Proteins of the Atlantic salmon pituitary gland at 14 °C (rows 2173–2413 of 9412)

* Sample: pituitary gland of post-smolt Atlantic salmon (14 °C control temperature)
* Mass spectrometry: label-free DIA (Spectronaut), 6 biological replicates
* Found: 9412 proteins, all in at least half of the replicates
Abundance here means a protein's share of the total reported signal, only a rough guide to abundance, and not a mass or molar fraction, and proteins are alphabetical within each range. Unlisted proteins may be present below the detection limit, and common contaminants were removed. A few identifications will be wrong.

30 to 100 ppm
gene_name	protein_id	name
143B1	B5XF08	14-3-3 protein theta
2A5E	B5X3X0	Serine/threonine protein phosphatase 2A regulatory subunit
ABCE1	B5X0Q5	ATP-binding cassette sub-family E member 1
ABHDA	B5X2X7	Abhydrolase domain-containing protein 10, mitochondrial
abhea	A0A1S3P5P6	Abhydrolase domain-containing protein 14A isoform X1
acadm	B5DG29	Medium-chain specific acyl-CoA dehydrogenase, mitochondrial
AFP4	B5XDA4	Type-4 ice-structuring protein LS-12
AGAL	C0HA45	Alpha-galactosidase
ALDOB	O73866	Fructose-bisphosphate aldolase
ap3m1	A0A1S3RPZ7	AP-3 complex subunit mu-1 isoform X1
AS3MT	B9ELI8	Arsenite methyltransferase
atp6v1d	B5DG61	V-type proton ATPase subunit D
blvra	A0A1S3LY77	Biliverdin reductase A
canx	A0A1S3SSY7	Calnexin isoform X1
CHMP5	B9EM45	Charged multivesicular body protein 5
cnbp	B9ENC0	Zinc finger protein 9 isoform X2
CNN2	B5X427	Calponin
cops5	B5DFV3	COP9 constitutive photomorphogenic homolog subunit 5
coro1c	A0A1S3NML5	Coronin
CPSF3	B5X1A0	Cleavage and polyadenylation specificity factor subunit 3
cpt2	A0A1S3KJ89	Carnitine O-palmitoyltransferase 2, mitochondrial
creb1	A0A1S3PMU1	Cyclic AMP-responsive element-binding protein 1 isoform X1
CRIP1	B9EPY4	Cysteine-rich protein 1
csn7a	A0A1S3NVD8	COP9 signalosome complex subunit 7a isoform X1
cutc	A0A1S3RQI1	Copper homeostasis protein cutC homolog
CYBP	B5X9E1	Calcyclin-binding protein
ddx6	A0A1S3T388	RNA helicase
dead	Q0H918	Nuclear pore complex protein Nup93
drap1	B5X309	Dr1-associated corepressor isoform X1
echs1	B5DG66	Enoyl Coenzyme A hydratase short chain 1 mitochondrial
EFHD2	C0HBT4	EF-hand domain-containing protein D2
EIF1B	B5X7T5	Eukaryotic translation initiation factor 1
EIF2A	B5X2E8	Eukaryotic translation initiation factor 2A
ENOG	B5X3H5	phosphopyruvate hydratase
enoph1	B5X2D1	Enolase-phosphatase E1
EXOS4	B5X813	Exosome complex exonuclease RRP41
FPPS	B5X3Y4	Farnesyl pyrophosphate synthase
galm	A0A1S3SAW8	Aldose 1-epimerase
gbg12	A0A1S3LVU3	Guanine nucleotide-binding protein subunit gamma
GFPT1	B5X3D1	glutamine--fructose-6-phosphate transaminase (isomerizing)
GLYG	B5X115	Glycogenin-1
gmppb	A0A1S3P8C0	mannose-1-phosphate guanylyltransferase
gps1	A0A1S3Q5T3	COP9 signalosome complex subunit 1 isoform X1
GRB2	C0H8R6	Growth factor receptor-bound protein 2
HEBP2	B5X719	Heme-binding protein 2
HINT1	B5XBP3	Histidine triad nucleotide-binding protein 1
hnrnpu	A0A1S3LWF9	Heterogeneous nuclear ribonucleoprotein U isoform X1
HS90A	C0HAB6	Heat shock protein 90-alpha 1
ift74	A0A1S3LV62	Intraflagellar transport protein 74 homolog isoform X1
ILF2	B5X2K6	Interleukin enhancer-binding factor 2 homolog
LOC100194627	B5DGN4	Transcription factor BTF3
LOC100194734	A0A1S3LZG0	Glutathione peroxidase
LOC100286423	A0A1S3STE1	FACT complex subunit SSRP1
LOC100380640	A0A1S3R7W7	Glycylpeptide N-tetradecanoyltransferase
LOC101448033	A0A1S3P5U3	Calpastatin
LOC106560888	A0A1S3KM75	Gigaxonin-like
LOC106561410	A0A1S3KQ38	Tubulin alpha chain
LOC106563179	A0A1S3KZ18	
LOC106563227	A0A1S3L0J8	WD repeat-containing protein 5
LOC106563232	A0A1S3KZT9	Erythrocyte band 7 integral membrane protein-like
LOC106563586	B5X4R5	Pyruvate dehydrogenase E1 component subunit alpha
LOC106563698	A0A1S3L2E5	Complement C2
LOC106564156	A0A1S3L554	Peptidyl-prolyl cis-trans isomerase
LOC106564348	A0A1S3L5U2	Tether containing UBX domain for GLUT4-like
LOC106564882	A0A1S3L7B1	Protein kinase C
LOC106565009	A0A1S3L892	Calpain-2 catalytic subunit-like
LOC106565103	A0A1S3L8J7	Calcium-transporting ATPase
LOC106565753	A0A1S3LCL9	ADP-ribosylation factor-like protein 8B
LOC106565889	A0A1S3LDI8	Endothelin-converting enzyme 1-like isoform X1
LOC106566109	A0A1S3LF35	Tubulin beta chain
LOC106566142	A0A1S3LET2	Dynactin subunit 2-like
LOC106566274	A0A1S3LFA9	Synapsin-2-like
LOC106566310	A0A1S3LFH4	V-type proton ATPase subunit S1-like
LOC106566663	A0A1S3LHG1	NACHT, LRR and PYD domains-containing protein 3-like isoform X1
LOC106566692	A0A1S3LHZ2	Charged multivesicular body protein 4b-like
LOC106566792	A0A1S3LI87	Protein bassoon-like isoform X1
LOC106567023	A0A1S3LJX7	Isocitrate dehydrogenase
LOC106567029	A0A1S3LK11	Structural maintenance of chromosomes protein
LOC106567057	A0A1S3LLH9	Low-density lipoprotein receptor-related protein 1-like isoform X1
LOC106567100	A0A1S3LLS6	Adenosine deaminase
LOC106567112	A0A1S3LKR6	Tyrosine-protein kinase
LOC106567272	A0A1S3LLU7	Syntaxin-binding protein 1 isoform X1
LOC106567395	A0A1S3LM54	Beta-glucuronidase-like
LOC106567443	A0A1S3LNR0	Transcription elongation regulator 1-like isoform X1
LOC106568327	A0A1S3LT87	Heterogeneous nuclear ribonucleoprotein D0-like isoform X1
LOC106569367	A0A1S3LZA0	Heterogeneous nuclear ribonucleoprotein C-like isoform X1
LOC106569426	A0A1S3LZZ6	Proteasome subunit beta
LOC106569474	A0A1S3LZP6	DNA replication licensing factor MCM6
LOC106569690	A0A1S3M0M0	Calcium-binding mitochondrial carrier protein SCaMC-1-like
LOC106569720	A0A1S3M0W3	D-threo-3-hydroxyaspartate dehydratase-like
LOC106569891	A0A1S3M1K3	Protein disulfide-isomerase
LOC106569973	A0A1S3M2Y1	Poliovirus receptor-like isoform X1
LOC106570064	A0A1S3M3K8	Chloride intracellular channel protein
LOC106570245	A0A1S3M3N3	AT-rich interactive domain-containing protein 1A-like isoform X1
LOC106570595	A0A1S3M5S2	Protein SET-like
LOC106570672	A0A1S3M5S8	Syntaxin-12-like
LOC106570867	A0A1S3M776	Stromal cell-derived factor 2-like
LOC106570911	A0A1S3M7K5	Serum albumin 2-like
LOC106571089	A0A1S3M7S0	Protein max-like
LOC106571395	A0A1S3M9P5	Cation-independent mannose-6-phosphate receptor-like isoform X1
LOC106571480	A0A1S3MAL4	WD repeat-containing protein 26 isoform X1
LOC106571548	A0A1S3MAX1	aminoacyl-tRNA hydrolase
LOC106572101	A0A1S3MDZ4	Laminin subunit beta-2-like isoform X1
LOC106572422	A0A1S3MFU2	Protein Ycf2-like isoform X1
LOC106572602	A0A1S3MH54	Tubulin alpha chain
LOC106572915	A0A1S3MIS7	Transcription elongation factor
LOC106573069	A0A1S3MJ16	L-lactate dehydrogenase
LOC106573635	A0A1S3MM81	Large neutral amino acids transporter small subunit 1-like
LOC106574335	A0A1S3MR20	Amyloid-beta A4 protein
LOC106574475	A0A1S3MRJ5	ELAV-like protein
LOC106575044	A0A1S3MTV5	Nucleolar protein 58-like
LOC106575792	A0A1S3MXJ6	Kalirin-like
LOC106575925	A0A1S3MY29	BTB/POZ domain-containing protein KCTD12-like
LOC106576190	A0A1S3MZI7	Splicing factor 45
LOC106576295	A0A1S3N1H2	Methionine aminopeptidase 2
LOC106576680	A0A1S3N2A2	Golgi-specific brefeldin A-resistance guanine nucleotide exchange factor 1-like isoform X1
LOC106576856	A0A1S3N2V7	Protein O-GlcNAcase-like isoform X1
LOC106577511	A0A1S3N6L4	Apolipoprotein C-I-like
LOC106577625	A0A1S3N7D5	Multiple PDZ domain protein-like isoform X1
LOC106577942	A0A1S3N9D8	FACT complex subunit
LOC106578050	A0A1S3NA10	Prefoldin subunit 3
LOC106578663	A0A1S3NCL9	Protein CDV3 homolog
LOC106579259	A0A1S3NGA5	MAGUK p55 subfamily member 2-like isoform X1
LOC106579446	A0A1S3NHA0	H(+)-transporting two-sector ATPase
LOC106579584	A0A1S3NIT8	Aspartyl/asparaginyl beta-hydroxylase-like isoform X1
LOC106579702	A0A1S3NIS7	Uncharacterized protein isoform X2
LOC106580331	A0A1S3NMP9	AP complex subunit beta
LOC106580436	A0A1S3NNK8	Septin
LOC106580647	A0A1S3NPQ8	Ubiquilin-4-like
LOC106582390	A0A1S3P0A8	Signal recognition particle 14 kDa protein
LOC106582762	A0A1S3P1X1	Uncharacterized protein isoform X1
LOC106583027	A0A1S3P3X0	Mitogen-activated protein kinase kinase kinase 5-like
LOC106583104	A0A1S3P4B3	Adaptin ear-binding coat-associated protein 2-like isoform X1
LOC106584632	A0A1S3PDB0	Nucleobindin-2-like
LOC106585163	A0A1S3PFZ3	Polyadenylate-binding protein-interacting protein 1-like
LOC106585225	A0A1S3PGC3	3-oxoacyl-[acyl-carrier-protein] reductase FabG-like
LOC106586223	A0A1S3PM33	Calcium-binding mitochondrial carrier protein Aralar1-like isoform X1
LOC106586440	A0A1S3PPJ7	GDP-fucose protein O-fucosyltransferase 2
LOC106586718	A0A1S3PPZ9	Importin subunit alpha
LOC106587215	A0A1S3PT36	Trans-1,2-dihydrobenzene-1,2-diol dehydrogenase-like
LOC106587288	A0A1S3PTM2	Cadherin-11-like
LOC106587471	A0A1S3PUJ2	Tetraspanin
LOC106587571	A0A1S3PV38	HEAT repeat-containing protein 3-like isoform X1
LOC106587616	A0A1S3PVE0	Talin-2-like
LOC106587883	A0A1S3PWD8	LRP chaperone MESD
LOC106588176	A0A1S3PXD9	Protein S100
LOC106588213	A0A1S3PZ28	Chloride intracellular channel protein 1-like
LOC106589632	A0A1S3Q7E3	Collagen alpha-1(I) chain-like
LOC106589644	A0A1S3Q5Y7	Cytochrome c oxidase assembly factor 3
LOC106589665	A0A1S3Q630	Paralemmin-3-like
LOC106590118	A0A1S3Q8B9	Ubiquitin-like modifier-activating enzyme 5
LOC106590188	A0A1S3Q8X1	Leucine zipper transcription factor-like protein 1
LOC106590334	A0A1S3Q9S4	Guanine nucleotide-binding protein G(Olf) subunit alpha isoform X1
LOC106590894	A0A1S3QC23	Tumor protein D52-like
LOC106591320	A0A1S3QDD3	epsin-2-like
LOC106592095	A0A1S3QHP6	NACHT, LRR and PYD domains-containing protein 1-like
LOC106593034	A0A1S3QKG7	STIP1 homology and U box-containing protein 1-like
LOC106593146	A0A1S3QIX8	TOM1-like protein 2
LOC106593481	A0A1S3QJW3	AP complex subunit sigma
LOC106593871	A0A1S3QLV6	Glutaredoxin 3-like
LOC106593938	A0A1S3QLD1	Glycine-rich cell wall structural protein 1.0-like isoform X1
LOC106594447	A0A1S3QML0	UDP-glucose 6-dehydrogenase-like
LOC106594695	A0A1S3QNC5	Glycerol-3-phosphate dehydrogenase
LOC106595560	A0A1S3QSN5	mannosyl-glycoprotein endo-beta-N-acetylglucosaminidase
LOC106597507	A0A1S3QXK7	UDP-glucose 6-dehydrogenase-like isoform X1
LOC106598183	A0A1S3QZ43	Arf-GAP domain and FG repeat-containing protein 1-like isoform X1
LOC106599333	A0A1S3R0U4	Protein canopy-1-like
LOC106600884	A0A1S3R8M5	Sulfurtransferase
LOC106601263	A0A1S3RAD2	SWI/SNF-related matrix-associated actin-dependent regulator of chromatin subfamily E member 1-like isoform X1
LOC106602086	A0A1S3RDS8	Ankyrin-2-like
LOC106602282	A0A1S3RD52	inorganic diphosphatase
LOC106602508	A0A1S3RFW3	Uncharacterized protein isoform X2
LOC106602555	A0A1S3REZ4	ceramidase
LOC106603034	A0A1S3RH78	Serine/threonine-protein phosphatase
LOC106603140	A0A1S3RI50	EH domain-containing protein 1-like
LOC106603481	A0A1S3RK96	Zinc finger protein 346-like isoform X1
LOC106603642	A0A1S3RMU3	Cell adhesion molecule 1-like isoform X1
LOC106604138	A0A1S3RNV3	THO complex subunit 3-like
LOC106604399	A0A1S3RQC6	Transcriptional activator protein Pur-alpha-like
LOC106604535	A0A1S3RQX0	Follistatin-related protein 5-like isoform X1
LOC106604683	A0A1S3RRY2	Uncharacterized protein si:ch211-175m2.5
LOC106605045	A0A1S3RV98	Clathrin coat assembly protein AP180-like isoform X1
LOC106605594	A0A1S3RXA6	Zinc finger protein 628-like
LOC106606044	A0A1S3RZE6	Non-syndromic hearing impairment protein 5-like
LOC106606500	A0A1S3S1C7	heme oxygenase (biliverdin-producing)
LOC106606853	A0A1S3S2W7	calcium/calmodulin-dependent protein kinase
LOC106607700	A0A1S3S7U1	Heterogeneous nuclear ribonucleoprotein Q-like isoform X2
LOC106607797	A0A1S3S8H0	Plasminogen
LOC106608952	A0A1S3SEA5	Mannose-P-dolichol utilization defect 1 protein homolog
LOC106609940	A0A1S3SJE0	Protein FRG1-like
LOC106610502	A0A1S3SM10	Collagen alpha-1(I) chain-like
LOC106610693	A0A1S3SMT7	Unconventional myosin-VI
LOC106610994	A0A1S3SPI3	Charged multivesicular body protein 3
LOC106611207	A0A1S3SQN9	Striatin-3-like
LOC106611629	A0A1S3ST48	Signal recognition particle subunit SRP72
LOC106612133	A0A1S3SW04	Heterogeneous nuclear ribonucleoprotein H-like isoform X1
LOC106612595	A0A1S3SYE5	Neurofilament heavy polypeptide-like isoform X1
LOC106612982	A0A1S3T0Y3	Trafficking protein particle complex subunit
LOC106613576	A0A1S3T4E5	Polypyrimidine tract-binding protein 1
LOC106613619	A0A1S3T4M3	WD repeat-containing protein 18
LOC106613859	A0A1S3T604	vesicle-fusing ATPase
LOC106613894	A0A1S3T688	ELAV-like protein
lonp1	A0A1S3KL93	Lon protease homolog, mitochondrial
lrrc2	B5DG62	Leucine rich repeat containing 40
MCM5	B5X105	DNA replication licensing factor MCM5
ncam1	A0A1S3T175	Neural cell adhesion molecule 1 isoform X1
NDUB6	B5X5L0	NADH dehydrogenase [ubiquinone] 1 beta subcomplex subunit 6
NDUC2	B5X7R6	NADH dehydrogenase [ubiquinone] 1 subunit C2
NIT2	B5X7A6	Nitrilase homolog 2
nup153	A0A1S3M594	Nuclear pore complex protein Nup153 isoform X1
PAHX	B5X313	phytanoyl-CoA dioxygenase
PDLI1	B5X331	PDZ and LIM domain protein 1
PLAK	B5X4L1	Junction plakoglobin
PPT1	B5XBP6	Palmitoyl-protein thioesterase 1
PROSC	B5X4B5	Pyridoxal phosphate homeostasis protein
PURA2	B5X373	Adenylosuccinate synthetase
PURB	B5X2A4	Transcriptional activator protein Pur-beta
RAB10	B5X141	Ras-related protein Rab-10
rae1	A0A1S3LHW2	mRNA export factor isoform X1
RBBP9	B5XBC8	Retinoblastoma-binding protein 9
RPAB2	B9ELF2	DNA-directed RNA polymerases I, II, and III subunit RPABC2
RPAB3	B9EM78	DNA-directed RNA polymerases I, II, and III subunit RPABC3
RT31	B5X2G7	28S ribosomal protein S31, mitochondrial
RU1C	B5XBE7	U1 small nuclear ribonucleoprotein C
S10A5	B5XGM0	Protein S100-A5-like
scamp2	A0A1S3KM47	Secretory carrier-associated membrane protein
scg5	A0A1S3SB72	Neuroendocrine protein 7B2
scrn3	A0A1S3NVQ2	Secernin-3
serb	B5X9K1	phosphoserine phosphatase
SOD1	Q3ZLR1	Superoxide dismutase
stk24	A0A1S3PMC8	Serine/threonine-protein kinase 24
SYLC	C0H907	leucine--tRNA ligase
thnsl2	A0A1S3LBQ1	Threonine synthase-like 2
tmco1	A0A1S3KJ63	Calcium load-activated calcium channel
tprg1l	A0A1S3MEZ4	Tumor protein p63-regulated gene 1-like protein
trim36	A0A1S3PJZ7	RING-type E3 ubiquitin transferase
TYB12	B5XAM0	Thymosin beta
UBL5	B5X8T9	Ubiquitin-like protein 5
UCHL3	B9EPR5	Ubiquitin carboxyl-terminal hydrolase
YBX2A	B5X2B2	Y-box-binding protein 2-A
ykt6	A0A1S3PEL9	Synaptobrevin homolog YKT6 isoform X1